**COMMD2 (COMM domain containing 2) in Sus scrofa**

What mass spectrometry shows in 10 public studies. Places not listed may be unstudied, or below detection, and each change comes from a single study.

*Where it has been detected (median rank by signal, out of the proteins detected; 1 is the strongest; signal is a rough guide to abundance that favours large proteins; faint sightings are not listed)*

lung | #640 of 4600 (1 study)
kidney | #1100 of 3300 (1 study)
cerebral cortex | #1800 of 4600 (1 study)
pancreatic ductal organoids | #2700 of 8300 (1 study)
pancreas | #2900 of 6900 (1 study)
peripheral blood mononuclear cells | #1900 of 2800 (1 study)
liver | #2900 of 5600 (1 study)
right ventricle | #2900 of 5000 (1 study)
lung | #3200 of 6100 (1 study)
longissimus dorsi muscle | #3000 of 5100 (1 study)
left ventricle | #3000 of 5000 (1 study)
left atrium | #3300 of 5200 (1 study)
right atrium | #3400 of 5200 (1 study)